eef1a1a, Elongation factor 1-alpha in Danio rerio

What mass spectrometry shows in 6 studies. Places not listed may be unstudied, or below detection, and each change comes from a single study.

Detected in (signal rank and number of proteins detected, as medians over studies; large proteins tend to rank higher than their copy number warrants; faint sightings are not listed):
- telencephalon: no. 91 of 700 (1 study)
- tectum and habenula: no. 120 of 720 (1 study)
- medulla oblongata: no. 110 of 580 (1 study)
- eye: no. 320 of 1700 (2 studies, 290 to 350)
- heart: no. 410 of 1200 (1 study)
- ventricle: no. 940 of 5000 (1 study)
- atrium: no. 1300 of 5300 (1 study)
- sperm: no. 1700 of 4700 (1 study)

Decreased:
- whole eyes of adult zebrafish | bbs1 knockout vs wild type | 1.5x (n=4)